Aedes aegypti 5569575 (Serpin domain-containing protein)

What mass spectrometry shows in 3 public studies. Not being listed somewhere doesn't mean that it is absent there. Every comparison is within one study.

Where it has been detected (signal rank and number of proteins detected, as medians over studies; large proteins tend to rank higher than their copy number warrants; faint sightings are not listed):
midgut; no. 180 of 2900 (1 study)
embryo (Aedes aegypti with Wolbachia pipientis); no. 430 of 1000 (1 study)
testis (Aedes aegypti with Wolbachia pipientis); no. 660 of 2400 (1 study)
Aag-2 cells; no. 720 of 1400 (1 study)